== Sus scrofa SRSF2 (Serine/arginine-rich splicing factor 2) ==

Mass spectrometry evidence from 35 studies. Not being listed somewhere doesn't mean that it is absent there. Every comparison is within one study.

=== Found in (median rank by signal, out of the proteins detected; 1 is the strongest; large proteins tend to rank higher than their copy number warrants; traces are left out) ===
WSL cells [rank 100 of 3300 (2 studies, 71 to 130)]
monocyte-derived macrophages (Sus scrofa with Suid alphaherpesvirus 1) [rank 46 of 200 (1 study)]
pancreatic ductal organoids [rank 300 of 8300 (1 study)]
monocyte-derived macrophages [rank 46 of 170 (1 study)]
monocyte-derived macrophages (Sus scrofa with African swine fever virus) [rank 70 of 270 (1 study)]
endometrium [rank 430 of 5100 (1 study)]
airway leukocytes [rank 330 of 2400 (1 study)]
peripheral blood mononuclear cells [rank 370 of 2800 (1 study)]
stomach fundus [rank 370 of 2400 (1 study)]
lung [rank 520 of 4200 (2 studies, 330 to 720)]
pancreas [rank 680 of 6500 (2 studies, 300 to 1100)]
IPEC-J2 cells (Sus scrofa with Salmonella enterica) [rank 410 of 2100 (1 study)]
lung [rank 500 of 2800 (2 studies, 420 to 590)]
jejunum [rank 620 of 3500 (1 study)]
liver [rank 690 of 3700 (2 studies, 340 to 1000)]
muscle satellite cells [rank 590 of 2700 (1 study)]
adenohypophysis [rank 600 of 2600 (1 study)]
kidney [rank 680 of 3300 (1 study)]
heart left ventricle [rank 720 of 3500 (1 study)]
longissimus dorsi muscle [rank 910 of 5100 (1 study)]
breast [rank 600 of 2200 (1 study)]
IPEC-J2 cells [rank 600 of 2000 (1 study)]
retina [rank 320 of 610 (1 study)]
bladder urothelium [rank 310 of 490 (1 study)]
lung lower lobe [rank 800 of 3200 (1 study)]
lung upper lobe [rank 800 of 2900 (1 study)]
duodenum [rank 920 of 3500 (1 study)]
right ventricle [rank 1100 of 5000 (1 study)]
ileum [rank 900 of 3300 (1 study)]
heart [rank 660 of 1700 (1 study)]
anterior pituitary cells [rank 1300 of 6400 (1 study)]
jejunum (Sus scrofa domesticus with Porcine epidemic diarrhea virus) [rank 610 of 1300 (1 study)]
right atrium [rank 1300 of 5200 (1 study)]
jejunum [rank 640 of 1300 (1 study)]
left ventricle [rank 1300 of 5000 (1 study)]
left atrium [rank 1400 of 5200 (1 study)]
cerebral cortex [rank 1400 of 4600 (1 study)]
small intestine submucosa [rank 780 of 1300 (1 study)]
granulosa cells [rank 1400 of 4300 (1 study)]
skeletal muscle (thigh) [rank 930 of 1700 (1 study)]
skeletal muscle (upper arm) [rank 930 of 1600 (1 study)]
skeletal muscle [rank 1000 of 1800 (2 studies, 850 to 1200)]
caudate nucleus [rank 2000 of 5100 (1 study)]
stomach pylorus [rank 1800 of 3000 (1 study)]

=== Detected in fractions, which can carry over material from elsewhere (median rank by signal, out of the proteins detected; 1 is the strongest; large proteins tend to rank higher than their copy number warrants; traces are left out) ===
small intestine, extracellular matrix [rank 88 of 700 (1 study)]
artery, decellularized extracellular matrix [rank 360 of 2400 (1 study)]

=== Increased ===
postnatal day 7 vs adult [liver microsomes of Göttingen minipigs]: 1.6× (n=4)
postnatal day 3 vs adult [liver microsomes of Göttingen minipigs]: 2.1× (n=4)
postnatal day 1 vs adult [liver microsomes of Göttingen minipigs]: 2.2× (n=4)
gestational day 108 vs adult [liver microsomes of Göttingen minipigs]: 2.2× (n=4)

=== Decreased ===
6 months vs 0 months old, large-body Lijiang pigs [longissimus dorsi muscle of large-body Lijiang pigs]: 4× (n=3)
6 months vs 0 months old, small-body Lijiang pigs [longissimus dorsi muscle of small-body Lijiang pigs]: 2.1× (n=3)